## Macaca mulatta Chitinase (CHIT1) [F7E1Y2]

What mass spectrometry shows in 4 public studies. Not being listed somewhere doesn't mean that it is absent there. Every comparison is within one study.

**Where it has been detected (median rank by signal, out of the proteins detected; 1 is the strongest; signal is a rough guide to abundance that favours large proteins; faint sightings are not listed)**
• cerebrospinal fluid [no. 120 of 750 (1 study)]
• lung [no. 780 of 6200 (1 study)]
• seminal plasma [no. 420 of 1600 (1 study)]

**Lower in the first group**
• albumin-depleted amniotic fluid from pregnant rhesus macaques | gestation day 110 vs day 85 | 2.1-fold (n=7)